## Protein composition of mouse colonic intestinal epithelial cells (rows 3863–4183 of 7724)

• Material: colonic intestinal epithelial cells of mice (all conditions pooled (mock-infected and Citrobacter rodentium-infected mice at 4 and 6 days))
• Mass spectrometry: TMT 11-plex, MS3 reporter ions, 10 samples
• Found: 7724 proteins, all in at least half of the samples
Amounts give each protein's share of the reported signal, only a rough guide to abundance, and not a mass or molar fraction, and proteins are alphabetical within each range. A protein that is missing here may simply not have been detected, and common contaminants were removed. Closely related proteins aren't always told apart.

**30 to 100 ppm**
Aarsd1 (Alanyl-tRNA editing protein Aarsd1); Abhd17c (Alpha/beta hydrolase domain-containing protein 17C); Acp3 (Prostatic acid phosphatase); Adck1 (AarF domain-containing protein kinase 1); Adpgk (ADP-dependent glucokinase); Agrn (Agrin); Agt (Angiotensinogen); Aifm2 (Ferroptosis suppressor protein 1); Akr1e2 (1,5-anhydro-D-fructose reductase); Angel2 (Protein angel homolog 2); Ankrd11 (Ankyrin repeat domain-containing protein 11); Ankrd44 (Serine/threonine-protein phosphatase 6 regulatory ankyrin repeat subunit B); Apbb1ip (Amyloid beta A4 precursor protein-binding family B member 1-interacting protein); Apc (Adenomatous polyposis coli protein); Arhgap26 (Rho GTPase-activating protein 26); Arhgap45 (Rho GTPase-activating protein 45); Arhgef28 (Rho guanine nucleotide exchange factor 28); Arl6ip5 (PRA1 family protein 3); Ascc2 (Activating signal cointegrator 1 complex subunit 2); Aspn (Asporin); Atp5f1e (ATP synthase F(1) complex subunit epsilon, mitochondrial); Atp6v1d (V-type proton ATPase subunit D); Atrnl1 (Attractin-like protein 1); B4galt4 (Beta-1,4-galactosyltransferase 4); Bag2 (BAG family molecular chaperone regulator 2); Bco2 (Carotenoid-cleaving dioxygenase, mitochondrial); Bet1 (BET1 homolog); Bin1 (Myc box-dependent-interacting protein 1); Blnk (B-cell linker protein).
Brcc3 (Lys-63-specific deubiquitinase BRCC36); Brd3 (Bromodomain-containing protein 3); Brd8 (Bromodomain-containing protein 8); Brd9 (Bromodomain-containing protein 9); Brox (BRO1 domain-containing protein BROX); C4b (Complement C4-B); C8a (Complement component C8 alpha chain); Ccdc25 (Coiled-coil domain-containing protein 25); Ccdc91 (Coiled-coil domain-containing protein 91); Cd74 (H-2 class II histocompatibility antigen gamma chain); Cdk9 (Cyclin-dependent kinase 9); Cetn2 (Centrin-2); Chaf1b (Chromatin assembly factor 1 subunit B); Champ1 (Chromosome alignment-maintaining phosphoprotein 1); Chchd6 (MICOS complex subunit Mic25); Chm (Rab proteins geranylgeranyltransferase component A 1); Clec2d (C-type lectin domain family 2 member D); Cln5 (Bis(monoacylglycero)phosphate synthase CLN5); Clock (Circadian locomoter output cycles protein kaput); Clu (Clusterin); Cmbl (Carboxymethylenebutenolidase homolog); Cmss1 (Protein CMSS1); Cnn2 (Calponin-2); Cog8 (Conserved oligomeric Golgi complex subunit 8); Commd3 (COMM domain-containing protein 3); Commd8 (COMM domain-containing protein 8); Cpne2 (Copine-2); Cryzl1 (Quinone oxidoreductase-like protein 1); Ctbp1 (C-terminal-binding protein 1).
Ctdspl2 (CTD small phosphatase-like protein 2); Ctsg (Cathepsin G); Ctsh (Pro-cathepsin H); Cutc (Copper homeostasis protein cutC homolog); Cxxc1 (CXXC-type zinc finger protein 1); Cybc1 (Cytochrome b-245 chaperone 1); D17h6s53e (Uncharacterized protein C6orf47 homolog); Dapk2 (Death-associated protein kinase 2); Dcp2 (m7GpppN-mRNA hydrolase); Ddrgk1 (DDRGK domain-containing protein 1); Ddx28 (Probable ATP-dependent RNA helicase DDX28); Dimt1 (Dimethyladenosine transferase); Dipk2a (Divergent protein kinase domain 2A); Dnmbp (Dynamin-binding protein); Dnttip1 (Deoxynucleotidyltransferase terminal-interacting protein 1); Dock2 (Dedicator of cytokinesis protein 2); Dram2 (DNA damage-regulated autophagy modulator protein 2); Echdc3 (Enoyl-CoA hydratase domain-containing protein 3, mitochondrial); Edf1 (Endothelial differentiation-related factor 1); Eif2b2 (Translation initiation factor eIF2B subunit beta); Eif2b4 (Translation initiation factor eIF2B subunit delta); Elovl1 (Very long chain fatty acid elongase 1); Elp2 (Elongator complex protein 2); Elp4 (Elongator complex protein 4); Emc10 (ER membrane protein complex subunit 10); Emc2 (ER membrane protein complex subunit 2); Emc7 (Endoplasmic reticulum membrane protein complex subunit 7); Ergic2 (Endoplasmic reticulum-Golgi intermediate compartment protein 2); Exosc5 (Exosome complex component RRP46).
F13a1 (Coagulation factor XIII A chain); Fam177a1 (Protein FAM177A1); Fam3c (Protein FAM3C); Fam91a1 (Protein FAM91A1); Fbln2 (Fibulin-2); Fbxo6 (F-box only protein 6); Frg1 (Protein FRG1); FRRS1 (Ferric-chelate reductase 1); Fry (Protein furry homolog); Fxn (Frataxin, mitochondrial); Fyttd1 (UAP56-interacting factor); Gdpgp1 (GDP-D-glucose phosphorylase 1); Gga3 (ADP-ribosylation factor-binding protein GGA3); Gipc1 (PDZ domain-containing protein GIPC1); Glrx (Glutaredoxin-1); Gmeb2 (Glucocorticoid modulatory element-binding protein 2); Gnpda1 (Glucosamine-6-phosphate deaminase 1); Gramd4 (GRAM domain-containing protein 4); Gsta2 (Glutathione S-transferase A2); Gtf2e2 (General transcription factor IIE subunit 2); Gtf2h4 (General transcription factor IIH subunit 4); Gtpbp2 (GTP-binding protein 2); Guk1 (Guanylate kinase); H6pd (GDH/6PGL endoplasmic bifunctional protein); Hacd3 (Very-long-chain (3R)-3-hydroxyacyl-CoA dehydratase 3); Hdhd5 (Haloacid dehalogenase-like hydrolase domain-containing 5); Heatr6 (HEAT repeat-containing protein 6); Helz (Probable helicase with zinc finger domain); Hirip3 (HIRA-interacting protein 3).
Hk3 (Hexokinase-3); Hpf1 (Histone PARylation factor 1); Ifrd1 (Interferon-related developmental regulator 1); Igf2bp1 (Insulin-like growth factor 2 mRNA-binding protein 1); Ighm (Immunoglobulin heavy constant mu); Ilvbl (2-hydroxyacyl-CoA lyase 2); Incenp (Inner centromere protein); Inpp5j (Phosphatidylinositol 4,5-bisphosphate 5-phosphatase A); Irag2 (Inositol 1,4,5-triphosphate receptor associated 2); Isoc2a (Isochorismatase domain-containing protein 2A); Jpt1 (Jupiter microtubule associated homolog 1); Kank2 (KN motif and ankyrin repeat domain-containing protein 2); Kdelr1 (ER lumen protein-retaining receptor 1); Khdrbs3 (KH domain-containing, RNA-binding, signal transduction-associated protein 3); Kif1b (Kinesin-like protein KIF1B); Klk1 (Kallikrein-1); Kpna3 (Importin subunit alpha-4); Kyat3 (Kynurenine--oxoglutarate transaminase 3); Lamc1 (Laminin subunit gamma-1); Lamp2 (Lysosome-associated membrane glycoprotein 2); Lgr4 (Leucine-rich repeat-containing G-protein coupled receptor 4); Lims1 (LIM and senescent cell antigen-like-containing domain protein 1); Lpgat1 (Acyl-CoA:lysophosphatidylglycerol acyltransferase 1); Lrch4 (Leucine-rich repeat and calponin homology domain-containing protein 4); Lrrc75a (Leucine-rich repeat-containing protein 75A); Lrrc8d (Volume-regulated anion channel subunit LRRC8D); LRWD1 (Leucine-rich repeat and WD repeat-containing protein 1); Lztfl1 (Leucine zipper transcription factor-like protein 1); Macrod1 (ADP-ribose glycohydrolase MACROD1).
Macroh2a2 (Core histone macro-H2A.2); Mcf2l (Guanine nucleotide exchange factor DBS); Mdc1 (Mediator of DNA damage checkpoint protein 1); Me1 (NADP-dependent malic enzyme); Med8 (Mediator of RNA polymerase II transcription subunit 8); Memo1 (Protein MEMO1); Mettl9 (Protein-L-histidine N-pros-methyltransferase); Mfap1b (Microfibrillar-associated protein 1B); Mfsd4a (Major facilitator superfamily domain-containing protein 4A); Mgst1 (Microsomal glutathione S-transferase 1); Mkrn2 (E3 ubiquitin-protein ligase makorin-2); Mob2 (MOB kinase activator 2); Morf4l2 (Mortality factor 4-like protein 2); Mrpl17 (Large ribosomal subunit protein bL17m); Mrps10 (Small ribosomal subunit protein uS10m); Mrps18a (Large ribosomal subunit protein mL66); Mtap (S-methyl-5'-thioadenosine phosphorylase); Mtf2 (Metal-response element-binding transcription factor 2); Mthfd2 (Bifunctional methylenetetrahydrofolate dehydrogenase/cyclohydrolase, mitochondrial); Mtnd5 (NADH-ubiquinone oxidoreductase chain 5); Naa10 (N-alpha-acetyltransferase 10); Nadsyn1 (Glutamine-dependent NAD(+) synthetase); Nceh1 (Neutral cholesterol ester hydrolase 1); Ncoa3 (Nuclear receptor coactivator 3); Nenf (Neudesin); Nhlrc3 (NHL repeat-containing protein 3); Nif3l1 (NIF3-like protein 1); Npc1 (NPC intracellular cholesterol transporter 1); Npepl1 (Probable aminopeptidase NPEPL1).
Nt5e (5'-nucleotidase); Nubp2 (Cytosolic Fe-S cluster assembly factor NUBP2); Nubpl (Iron-sulfur cluster transfer protein NUBPL); Nup43 (Nucleoporin Nup43); Oasl2 (2'-5'-oligoadenylate synthase-like protein 2); Orc1 (Origin recognition complex subunit 1); Pabpn1 (Polyadenylate-binding protein 2); Padi4 (Protein-arginine deiminase type-4); Pafah1b2 (Platelet-activating factor acetylhydrolase IB subunit alpha2); Pakap (PALM2-AKAP2 fusion protein); Pam16 (Mitochondrial import inner membrane translocase subunit TIM16); Pan2 (PAN2-PAN3 deadenylation complex catalytic subunit Pan2); Pank4 (4'-phosphopantetheine phosphatase); Pars2 (Probable proline--tRNA ligase, mitochondrial); Pbk (Lymphokine-activated killer T-cell-originated protein kinase); Pck1 (Phosphoenolpyruvate carboxykinase, cytosolic [GTP]); Pcnp (PEST proteolytic signal-containing nuclear protein); Pdk2 ([Pyruvate dehydrogenase (acetyl-transferring)] kinase isozyme 2, mitochondrial); Pelo (Protein pelota homolog); Pex19 (Peroxisomal biogenesis factor 19); Phf5a (PHD finger-like domain-containing protein 5A); Pi4kb (Phosphatidylinositol 4-kinase beta); Pin4 (Peptidyl-prolyl cis-trans isomerase NIMA-interacting 4); Pinx1 (PIN2/TERF1-interacting telomerase inhibitor 1); Pisd (Phosphatidylserine decarboxylase proenzyme, mitochondrial); Plbd2 (Putative phospholipase B-like 2); Plscr1 (Phospholipid scramblase 1); Pogz (Pogo transposable element with ZNF domain); Pold3 (DNA polymerase delta subunit 3).
Polr1e (DNA-directed RNA polymerase I subunit RPA49); Ppox (Protoporphyrinogen oxidase); Ppp1r37 (Protein phosphatase 1 regulatory subunit 37); Prepl (Prolyl endopeptidase-like); Prim2 (DNA primase large subunit); Prkaca (cAMP-dependent protein kinase catalytic subunit alpha); Prpf18 (Pre-mRNA-splicing factor 18); Prpsap2 (Phosphoribosyl pyrophosphate synthase-associated protein 2); Pten (Phosphatidylinositol 3,4,5-trisphosphate 3-phosphatase and dual-specificity protein phosphatase PTEN); Ptgr2 (Prostaglandin reductase 2); Ptpn2 (Tyrosine-protein phosphatase non-receptor type 2); Ptrhd1 (Putative peptidyl-tRNA hydrolase PTRHD1); Pum2 (Pumilio homolog 2); Pwp1 (Periodic tryptophan protein 1 homolog); Pxk (PX domain-containing protein kinase-like protein); Q80WR5 (UPF0688 protein C1orf174 homolog); Rab24 (Ras-related protein Rab-24); Rab5b (Ras-related protein Rab-5B); Rad23a (UV excision repair protein RAD23 homolog A); Raf1 (RAF proto-oncogene serine/threonine-protein kinase); Rbck1 (RanBP-type and C3HC4-type zinc finger-containing protein 1); Rbm4 (RNA-binding protein 4); Rgs3 (Regulator of G-protein signaling 3); Rhob (Rho-related GTP-binding protein RhoB); Rhof (Rho-related GTP-binding protein RhoF); Rmdn1 (Regulator of microtubule dynamics protein 1); Rngtt (mRNA-capping enzyme); Rnps1 (RNA-binding protein with serine-rich domain 1); Rpa2 (Replication protein A 32 kDa subunit).
Rpa3 (Replication protein A 14 kDa subunit); Rpl22 (Large ribosomal subunit protein eL22); Rpl35 (Large ribosomal subunit protein uL29); Rpl36 (Large ribosomal subunit protein eL36); Rrm2 (Ribonucleoside-diphosphate reductase subunit M2); Rrp8 (Ribosomal RNA-processing protein 8); Rrp9 (U3 small nucleolar RNA-interacting protein 2); Rufy3 (Protein RUFY3); Rybp (RING1 and YY1-binding protein); S100a1 (Protein S100-A1); Scyl3 (Protein-associating with the carboxyl-terminal domain of ezrin); Selenom (Selenoprotein M); Selenoo (Protein adenylyltransferase SelO, mitochondrial); Sema4g (Semaphorin-4G); Septin10 (Septin-10); Sfxn3 (Sideroflexin-3); Sh3bp4 (SH3 domain-binding protein 4); Sh3gl2 (Endophilin-A1); Sharpin (Sharpin); Sil1 (Nucleotide exchange factor SIL1); Slc13a2 (Solute carrier family 13 member 2); Slc15a1 (Solute carrier family 15 member 1); Slc25a11 (Mitochondrial 2-oxoglutarate/malate carrier protein); Slc25a15 (Mitochondrial ornithine transporter 1); Slc27a1 (Long-chain fatty acid transport protein 1); Slc35b2 (Adenosine 3'-phospho 5'-phosphosulfate transporter 1); Slc44a2 (Choline transporter-like protein 2); Slc4a2 (Anion exchange protein 2); Slc5a3 (Sodium/myo-inositol cotransporter).
Smad3 (Mothers against decapentaplegic homolog 3); Smg7 (Nonsense-mediated mRNA decay factor SMG7); Snip1 (Smad nuclear-interacting protein 1); Snu13 (NHP2-like protein 1); Snx17 (Sorting nexin-17); Sp1 (Transcription factor Sp1); Sp100 (Nuclear autoantigen Sp-100); Spink1 (Serine protease inhibitor Kazal-type 1); Spout1 (28S rRNA (uridine-N(3))-methyltransferase); Srm (Spermidine synthase); Ssbp1 (Single-stranded DNA-binding protein, mitochondrial); Stap2 (Signal-transducing adaptor protein 2); Stmn1 (Stathmin); Stx17 (Syntaxin-17); Stx3 (Syntaxin-3); Stx7 (Syntaxin-7); Stx8 (Syntaxin-8); Sumo2 (Small ubiquitin-related modifier 2); Synpo (Synaptopodin); Taf6l (TAF6-like RNA polymerase II p300/CBP-associated factor-associated factor 65 kDa subunit 6L); Tbc1d22a (TBC1 domain family member 22A); Tbc1d5 (TBC1 domain family member 5); Tecpr1 (Tectonin beta-propeller repeat-containing protein 1); Tefm (Transcription elongation factor, mitochondrial); Terf2 (Telomeric repeat-binding factor 2); Tfcp2l1 (Transcription factor CP2-like protein 1); Tff3 (Trefoil factor 3); Thoc6 (THO complex subunit 6 homolog); Tmem161b (Transmembrane protein 161B).
Tmem209 (Transmembrane protein 209); Tmem59 (Transmembrane protein 59); Tmem63a (Mechanosensitive cation channel TMEM63A); Tmem79 (Transmembrane protein 79); Tmx4 (Thioredoxin-related transmembrane protein 4); Traf4 (TNF receptor-associated factor 4); Trmt11 (tRNA (guanine(10)-N(2))-methyltransferase TRMT11); Tsn (Translin); Tstd3 (Thiosulfate sulfurtransferase/rhodanese-like domain-containing protein 3); Twf2 (Twinfilin-2); Ube2c (Ubiquitin-conjugating enzyme E2 C); Ube2f (NEDD8-conjugating enzyme UBE2F); Ubqln2 (Ubiquilin-2); Uck2 (Uridine-cytidine kinase 2); Uprt (Uracil phosphoribosyltransferase homolog); Use1 (Vesicle transport protein USE1); Uxs1 (UDP-glucuronic acid decarboxylase 1); Vdr (Vitamin D3 receptor); Vps25 (Vacuolar protein-sorting-associated protein 25); Vps28 (Vacuolar protein sorting-associated protein 28 homolog); Vps37a (Vacuolar protein sorting-associated protein 37A); Vta1 (Vacuolar protein sorting-associated protein VTA1 homolog); Wdr37 (WD repeat-containing protein 37); Wdr59 (GATOR2 complex protein WDR59); Wdr82 (WD repeat-containing protein 82); Wls (Protein wntless homolog); Xpnpep3 (Xaa-Pro aminopeptidase 3); Yipf3 (Protein YIPF3); Ythdf1 (YTH domain-containing family protein 1).
Zmynd11 (Zinc finger MYND domain-containing protein 11); Znf330 (Zinc finger protein 330).